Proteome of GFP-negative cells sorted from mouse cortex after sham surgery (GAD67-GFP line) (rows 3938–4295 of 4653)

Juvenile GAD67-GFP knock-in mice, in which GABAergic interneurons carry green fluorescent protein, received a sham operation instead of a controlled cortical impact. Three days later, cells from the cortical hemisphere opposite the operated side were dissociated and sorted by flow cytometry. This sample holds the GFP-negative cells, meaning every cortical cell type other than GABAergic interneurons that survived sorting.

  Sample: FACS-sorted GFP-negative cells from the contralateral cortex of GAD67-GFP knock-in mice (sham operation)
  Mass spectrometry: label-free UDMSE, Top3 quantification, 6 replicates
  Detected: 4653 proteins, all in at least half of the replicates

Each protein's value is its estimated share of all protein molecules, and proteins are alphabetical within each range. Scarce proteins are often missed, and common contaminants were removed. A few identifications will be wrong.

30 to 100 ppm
symbol	description
Abcb11	Bile salt export pump
Abcc6	ATP-binding cassette sub-family C member 6
Abcd2	ATP-binding cassette sub-family D member 2
Acot4	Peroxisomal succinyl-coenzyme A thioesterase
Adamts4	A disintegrin and metalloproteinase with thrombospondin motifs 4
Agfg1	Arf-GAP domain and FG repeat-containing protein 1
Ahsa2	Activator of 90 kDa heat shock protein ATPase homolog 2
Amph	Amphiphysin
Ap1s2	AP-1 complex subunit sigma-2
Arih1	E3 ubiquitin-protein ligase ARIH1
Atf7ip	Activating transcription factor 7-interacting protein 1
Atg2a	Autophagy-related protein 2 homolog A
Atp6v0a2	V-type proton ATPase 116 kDa subunit a 2
Auh	Methylglutaconyl-CoA hydratase, mitochondrial
Bcan	Brevican core protein
Caap1	Caspase activity and apoptosis inhibitor 1
Cacna1h	Voltage-dependent T-type calcium channel subunit alpha-1H
Capn1	Calpain-1 catalytic subunit
Carmil1	F-actin-uncapping protein LRRC16A
Cask	Peripheral plasma membrane protein CASK
Cbx8	Chromobox protein homolog 8
Ccdc167	Coiled-coil domain-containing protein 167
Ccdc186	Coiled-coil domain-containing protein 186
Ccdc27	Coiled-coil domain-containing protein 27
Cebpz	CCAAT/enhancer-binding protein zeta
Chchd1	Small ribosomal subunit protein mS37
Chp1	Calcineurin B homologous protein 1
Clpx	ATP-dependent clpX-like chaperone, mitochondrial
Clybl	Citramalyl-CoA lyase, mitochondrial
Cmpk2	UMP-CMP kinase 2, mitochondrial
Cntn1	Contactin-1
Coasy	Bifunctional coenzyme A synthase
Dclk3	Serine/threonine-protein kinase DCLK3
Ddt	D-dopachrome decarboxylase
Ddx10	Probable ATP-dependent RNA helicase DDX10
Ddx47	Probable ATP-dependent RNA helicase DDX47
Dennd6a	Protein DENND6A
Dhx36	ATP-dependent DNA/RNA helicase DHX36
Diaph2	Protein diaphanous homolog 2
Dnajc11	DnaJ homolog subfamily C member 11
Dtd1	D-aminoacyl-tRNA deacylase 1
Dtx3l	E3 ubiquitin-protein ligase DTX3L
Efl1	Elongation factor-like GTPase 1
Eif1b	Eukaryotic translation initiation factor 1b
Eif2b4	Translation initiation factor eIF2B subunit delta
Elmo2	Engulfment and cell motility protein 2
Eml5	Echinoderm microtubule-associated protein-like 5
Eml6	Echinoderm microtubule-associated protein-like 6
Exosc2	Exosome complex component RRP4
Fam169a	Soluble lamin-associated protein of 75 kDa
Fam50a	Protein FAM50A
Fbxo7	F-box only protein 7
Fer	Tyrosine-protein kinase Fer
Fgd1	FYVE, RhoGEF and PH domain-containing protein 1
Fgf1	Fibroblast growth factor 1
Fmn1	Formin-1
Fmnl3	Formin-like protein 3
Fyco1	FYVE and coiled-coil domain-containing protein 1
Gatad1	GATA zinc finger domain-containing protein 1
Gbe1	1,4-alpha-glucan-branching enzyme
Gcc1	GRIP and coiled-coil domain-containing protein 1
Gimap8	GTPase IMAP family member 8
Gkap1	G kinase-anchoring protein 1
Gnat2	Guanine nucleotide-binding protein G(t) subunit alpha-2
Gria2	Glutamate receptor 2
Gstp2	Glutathione S-transferase P 2
Hmbox1	Homeobox-containing protein 1
Hpf1	Histone PARylation factor 1
Kif16b	Kinesin-like protein KIF16B
Kif22	Kinesin-like protein KIF22
Kin	DNA/RNA-binding protein KIN17
Knl1	Outer kinetochore KNL1 complex subunit KNL1
Lamb1	Laminin subunit beta-1
Las1l	Ribosomal biogenesis protein LAS1L
Lin7b	Protein lin-7 homolog B
Lpcat1	Lysophosphatidylcholine acyltransferase 1
Lrrc57	Leucine-rich repeat-containing protein 57
Lrrfip1	Leucine-rich repeat flightless-interacting protein 1
Mars1	Methionine--tRNA ligase, cytoplasmic
Mat2b	Methionine adenosyltransferase 2 subunit beta
Mef2c	Myocyte-specific enhancer factor 2C
Mitf	Microphthalmia-associated transcription factor
Mks1	Tectonic-like complex member MKS1
Mog	Myelin-oligodendrocyte glycoprotein
Mrpl41	Large ribosomal subunit protein mL41
Mrpl44	Large ribosomal subunit protein mL44
Mrps26	Small ribosomal subunit protein mS26
Mrps27	Small ribosomal subunit protein mS27
Mrps7	Small ribosomal subunit protein uS7m
Msh3	DNA mismatch repair protein Msh3
Mvb12b	Multivesicular body subunit 12B
Mybpc3	Myosin-binding protein C, cardiac-type
Nbeal2	Neurobeachin-like protein 2
Nckap5l	Nck-associated protein 5-like
Ncoa2	Nuclear receptor coactivator 2
Nefm	Neurofilament medium polypeptide
Nelfa	Negative elongation factor A
Neu4	Sialidase-4
Nlrp4c	NACHT, LRR and PYD domains-containing protein 4C
Nras	GTPase NRas
Nrk	Nik-related protein kinase
Ntmt1	N-terminal Xaa-Pro-Lys N-methyltransferase 1
Nudcd3	NudC domain-containing protein 3
Nuf2	Kinetochore protein Nuf2
Pacsin1	Protein kinase C and casein kinase substrate in neurons protein 1
Papola	Poly(A) polymerase alpha
Pgap1	GPI inositol-deacylase
Phip	PH-interacting protein
Pla2g4a	Cytosolic phospholipase A2
Plcg1	1-phosphatidylinositol 4,5-bisphosphate phosphodiesterase gamma-1
Plcl1	Inactive phospholipase C-like protein 1
Pld2	Phospholipase D2
Plekhm2	Pleckstrin homology domain-containing family M member 2
Pltp	Phospholipid transfer protein
Plvap	Plasmalemma vesicle-associated protein
Plxnb1	Plexin-B1
Ppil3	Peptidyl-prolyl cis-trans isomerase-like 3
Ppp1r26	Protein phosphatase 1 regulatory subunit 26
Ppp2r2b	Serine/threonine-protein phosphatase 2A 55 kDa regulatory subunit B beta isoform
Ppp2r5c	Serine/threonine-protein phosphatase 2A 56 kDa regulatory subunit gamma isoform
Ppp3r1	Calcineurin subunit B type 1
Prkca	Protein kinase C alpha type
Prpf40b	Pre-mRNA-processing factor 40 homolog B
Ptprb	Receptor-type tyrosine-protein phosphatase beta
Pum2	Pumilio homolog 2
Pyhin1	Pyrin and HIN domain-containing protein 1
Q6PIU9	Uncharacterized protein FLJ45252 homolog
Rab9a	Ras-related protein Rab-9A
Rbm19	Probable RNA-binding protein 19
Rbmx2	RNA-binding motif protein, X-linked 2
Rfc4	Replication factor C subunit 4
Ric8a	Chaperone Ric-8A
Rnf123	E3 ubiquitin-protein ligase RNF123
Rps6kc1	Ribosomal protein S6 kinase delta-1
Rtf2	Replication termination factor 2
Rtn4ip1	NAD(P)H oxidoreductase RTN4IP1, mitochondrial
Sbno1	Protein strawberry notch homolog 1
Scube1	Signal peptide, CUB and EGF-like domain-containing protein 1
Sec61a2	Protein transport protein Sec61 subunit alpha isoform 2
Septin3	Neuronal-specific septin-3
Serf2	Small EDRK-rich factor 2
Setd3	Actin-histidine N-methyltransferase
Skap2	Src kinase-associated phosphoprotein 2
Slc25a10	Mitochondrial dicarboxylate carrier
Sorbs3	Vinexin
Sorl1	Sortilin-related receptor
Spast	Spastin
Spin1	Spindlin-1
Sptlc1	Serine palmitoyltransferase 1
Ssu72	RNA polymerase II subunit A C-terminal domain phosphatase SSU72
Stim1	Stromal interaction molecule 1
Strn4	Striatin-4
Synrg	Synergin gamma
Taf1	Transcription initiation factor TFIID subunit 1
Taf11	Transcription initiation factor TFIID subunit 11
Taf6	Transcription initiation factor TFIID subunit 6
Tagap1	T-cell activation GTPase-activating protein 1
Taok3	Serine/threonine-protein kinase TAO3
Tbc1d2b	TBC1 domain family member 2B
Tdrd9	ATP-dependent RNA helicase TDRD9
Terf2	Telomeric repeat-binding factor 2
Tfcp2	Alpha-globin transcription factor CP2
Tgfb1	Transforming growth factor beta-1 proprotein
Tmem163	Transmembrane protein 163
Tox4	TOX high mobility group box family member 4
Tpd52l1	Tumor protein D53
Trex1	Three-prime repair exonuclease 1
Trim32	E3 ubiquitin-protein ligase TRIM32
Uba6	Ubiquitin-like modifier-activating enzyme 6
Ube2o	(E3-independent) E2 ubiquitin-conjugating enzyme UBE2O
Ubxn6	UBX domain-containing protein 6
Urod	Uroporphyrinogen decarboxylase
Vps18	Vacuolar protein sorting-associated protein 18 homolog
Vps4b	Vacuolar protein sorting-associated protein 4B
Wdr44	WD repeat-containing protein 44
Xrcc1	DNA repair protein XRCC1
Ythdf2	YTH domain-containing family protein 2
Zc3h13	Zinc finger CCCH domain-containing protein 13
Zc3h6	Zinc finger CCCH domain-containing protein 6
Zgpat	Zinc finger CCCH-type with G patch domain-containing protein
Znf428	Zinc finger protein 428

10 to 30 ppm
symbol	protein_name
Aatf	Protein AATF
Abca1	Phospholipid-transporting ATPase ABCA1
Abhd10	Palmitoyl-protein thioesterase ABHD10, mitochondrial
Abhd15	Protein ABHD15
Adgrf5	Adhesion G protein-coupled receptor F5
Adss2	Adenylosuccinate synthetase isozyme 2
Anapc7	Anaphase-promoting complex subunit 7
Ank3	Ankyrin-3
Ankmy1	Ankyrin repeat and MYND domain-containing protein 1
Ap3m1	AP-3 complex subunit mu-1
Apbb1	Amyloid beta precursor protein binding family B member 1
Arf6	ADP-ribosylation factor 6
Arhgap29	Rho GTPase-activating protein 29
Arhgef16	Rho guanine nucleotide exchange factor 16
Arhgef17	Rho guanine nucleotide exchange factor 17
Arhgef40	Rho guanine nucleotide exchange factor 40
Arpin	Arpin
Asap3	Arf-GAP with SH3 domain, ANK repeat and PH domain-containing protein 3
Asxl2	Putative Polycomb group protein ASXL2
B3glct	Beta-1,3-glucosyltransferase
B4galnt4	N-acetyl-beta-glucosaminyl-glycoprotein 4-beta-N-acetylgalactosaminyltransferase 1
Bbs9	Protein PTHB1
Bckdk	Branched-chain alpha-ketoacid dehydrogenase kinase
Bicd1	Protein bicaudal D homolog 1
Bmi1	Polycomb complex protein BMI-1
Bola1	BolA-like protein 1
Bop1	Ribosome biogenesis protein BOP1
Brip1	Fanconi anemia group J protein homolog
Bysl	Bystin
Ccdc157	Coiled-coil domain-containing protein 157
Ccdc88b	Coiled-coil domain-containing protein 88B
Ccp110	Centriolar coiled-coil protein of 110 kDa
Chchd6	MICOS complex subunit Mic25
Chn1	N-chimaerin
Coa6	Cytochrome c oxidase assembly factor 6 homolog
Coil	Coilin
Cplx1	Complexin-1
Cutc	Copper homeostasis protein cutC homolog
Cyp20a1	Cytochrome P450 20A1
Dact2	Dapper homolog 2
Dchs1	Protocadherin-16
Dcx	Neuronal migration protein doublecortin
Dennd1b	DENN domain-containing protein 1B
Dhx30	ATP-dependent RNA helicase DHX30
Dnajb1	DnaJ homolog subfamily B member 1
Dnmbp	Dynamin-binding protein
Dnph1	5-hydroxymethyl-dUMP N-hydrolase
Dpp9	Dipeptidyl peptidase 9
Dysf	Dysferlin
Dzip3	E3 ubiquitin-protein ligase DZIP3
Ear2	Eosinophil cationic protein 2
Ehmt2	Histone-lysine N-methyltransferase EHMT2
Fam177a1	Protein FAM177A1
Fbll1	RNA 2'-O-methyltransferase FBLL1
Fer1l5	Fer-1-like protein 5
Fgd5	FYVE, RhoGEF and PH domain-containing protein 5
Fgr	Tyrosine-protein kinase Fgr
Flt3	Receptor-type tyrosine-protein kinase FLT3
Fnbp4	Formin-binding protein 4
Frem1	FRAS1-related extracellular matrix protein 1
Gipc1	PDZ domain-containing protein GIPC1
Gmip	GEM-interacting protein
Grid2ip	Delphilin
Grk2	Beta-adrenergic receptor kinase 1
Gtf2f2	General transcription factor IIF subunit 2
Gtpbp1	GTP-binding protein 1
Gucy2g	Guanylate cyclase 2G
H2-Q9	H-2 class I histocompatibility antigen, Q9 alpha chain
Hbs1l	HBS1-like protein
Hira	Protein HIRA
Hspa14	Heat shock 70 kDa protein 14
Il17re	Interleukin-17 receptor E
Ints5	Integrator complex subunit 5
Ints6	Integrator complex subunit 6
Ints7	Integrator complex subunit 7
Jrkl	Jerky protein homolog-like
Kdm3a	Lysine-specific demethylase 3A
Kif26a	Kinesin-like protein KIF26A
Klc3	Kinesin light chain 3
Kri1	Protein KRI1 homolog
Larp4b	La-related protein 4B
Lims2	LIM and senescent cell antigen-like-containing domain protein 2
Lrrfip2	Leucine-rich repeat flightless-interacting protein 2
Ly6c1	Lymphocyte antigen 6C1
Man1a2	Mannosyl-oligosaccharide 1,2-alpha-mannosidase IB
Map2k2	Dual specificity mitogen-activated protein kinase kinase 2
Map2k6	Dual specificity mitogen-activated protein kinase kinase 6
Map6d1	MAP6 domain-containing protein 1
Mapkbp1	Mitogen-activated protein kinase-binding protein 1
Marchf5	E3 ubiquitin-protein ligase MARCHF5
Med1	Mediator of RNA polymerase II transcription subunit 1
Med12	Mediator of RNA polymerase II transcription subunit 12
Med13	Mediator of RNA polymerase II transcription subunit 13
Med4	Mediator of RNA polymerase II transcription subunit 4
Mettl3	N(6)-adenosine-methyltransferase catalytic subunit METTL3
Mospd2	Motile sperm domain-containing protein 2
Mphosph10	U3 small nucleolar ribonucleoprotein protein MPP10
Mroh7	Maestro heat-like repeat-containing protein family member 7
Mrps18b	Small ribosomal subunit protein mS40
Msh4	MutS protein homolog 4
Mthfs	5-formyltetrahydrofolate cyclo-ligase
Myrip	Rab effector MyRIP
Naa30	N-alpha-acetyltransferase 30
Ncdn	Neurochondrin
Nefl	Neurofilament light polypeptide
Net1	Neuroepithelial cell-transforming gene 1 protein
Nol3	Nucleolar protein 3
Nsd2	Histone-lysine N-methyltransferase NSD2
Nufip2	FMR1-interacting protein NUFIP2
ODAD3	Outer dynein arm-docking complex subunit 3
Odf2	Outer dense fiber protein 2
Oga	Protein O-GlcNAcase
Pcif1	mRNA (2'-O-methyladenosine-N(6)-)-methyltransferase
Pde6d	Retinal rod rhodopsin-sensitive cGMP 3',5'-cyclic phosphodiesterase subunit delta
Pik3c3	Phosphatidylinositol 3-kinase catalytic subunit type 3
Pik3ca	Phosphatidylinositol 4,5-bisphosphate 3-kinase catalytic subunit alpha isoform
Pik3cg	Phosphatidylinositol 4,5-bisphosphate 3-kinase catalytic subunit gamma isoform
Plekhg2	Pleckstrin homology domain-containing family G member 2
Plscr3	Phospholipid scramblase 3
Pnpla6	Patatin-like phospholipase domain-containing protein 6
Ppp6r2	Serine/threonine-protein phosphatase 6 regulatory subunit 2
Prg2	Bone marrow proteoglycan
Prmt3	Protein arginine N-methyltransferase 3
Prorp	Mitochondrial ribonuclease P catalytic subunit
Ptn	Pleiotrophin
Q9CWU4	UPF0690 protein C1orf52 homolog
Q9D7E4	UPF0449 protein C19orf25 homolog
Rab4b	Ras-related protein Rab-4B
Rap2a	Ras-related protein Rap-2a
Rbfox2	RNA binding protein fox-1 homolog 2
Rbm33	RNA-binding protein 33
Rbm41	RNA-binding protein 41
Rfc3	Replication factor C subunit 3
Rnf114	E3 ubiquitin-protein ligase RNF114
Rpa3	Replication protein A 14 kDa subunit
Rps6ka6	Ribosomal protein S6 kinase alpha-6
Sema4d	Semaphorin-4D
Shmt1	Serine hydroxymethyltransferase, cytosolic
Slc9c1	Solute carrier family 9 member C1
Slx4	Structure-specific endonuclease subunit SLX4
Smap1	Stromal membrane-associated protein 1
Smarcad1	SWI/SNF-related matrix-associated actin-dependent regulator of chromatin subfamily A containing DEAD/H box 1
Sos2	Son of sevenless homolog 2
Sp2	Transcription factor Sp2
Sqstm1	Sequestosome-1
Stx18	Syntaxin-18
Supv3l1	ATP-dependent RNA helicase SUPV3L1, mitochondrial
Sv2a	Synaptic vesicle glycoprotein 2A
Syn1	Synapsin-1
Taok1	Serine/threonine-protein kinase TAO1
Tbc1d13	TBC1 domain family member 13
Tdrd1	Tudor domain-containing protein 1
Tex14	Inactive serine/threonine-protein kinase TEX14
Thap11	THAP domain-containing protein 11
Toe1	Target of EGR1 protein 1
Tor1a	Torsin-1A
Tprkb	EKC/KEOPS complex subunit Tprkb
Trafd1	TRAF-type zinc finger domain-containing protein 1
Trim33	E3 ubiquitin-protein ligase TRIM33
Trip4	Activating signal cointegrator 1
Trmt6	tRNA (adenine(58)-N(1))-methyltransferase non-catalytic subunit TRM6
Trpv6	Transient receptor potential cation channel subfamily V member 6
Tubal3	Tubulin alpha chain-like 3
Uap1l1	UDP-N-acetylhexosamine pyrophosphorylase-like protein 1
Ube2q1	Ubiquitin-conjugating enzyme E2 Q1
Ubqln1	Ubiquilin-1
Ubr1	E3 ubiquitin-protein ligase UBR1
Unc45a	Protein unc-45 homolog A
Vma22	Vacuolar ATPase assembly protein VMA22
Vps45	Vacuolar protein sorting-associated protein 45
Vrk3	Serine/threonine-protein kinase VRK3
Vsnl1	Visinin-like protein 1
Washc5	WASH complex subunit 5
Wdr12	Ribosome biogenesis protein WDR12
Wdr41	WD repeat-containing protein 41
Znhit6	Box C/D snoRNA protein 1
Zscan21	Zinc finger and SCAN domain-containing protein 21